Title: Methionine biosynthesis protein MetW (PA0389), Pseudomonas aeruginosa

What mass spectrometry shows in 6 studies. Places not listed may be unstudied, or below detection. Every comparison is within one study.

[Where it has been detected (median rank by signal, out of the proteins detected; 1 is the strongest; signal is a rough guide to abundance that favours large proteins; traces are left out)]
- cultured cells (Pseudomonas aeruginosa with Pseudomonas phage phiKZ)  #1400 of 3300 (1 study)
- cultured cells (Pseudomonas aeruginosa with Pseudomonas phage WCHPA-P1)  #1900 of 3400 (1 study)
- cultured cells  #2100 of 3800 (5 studies, 1400 to 2500)

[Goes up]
- 10 µM D3 vs DMSO, in Pseudomonas aeruginosa PAO1 cells: 1.7× (n=4)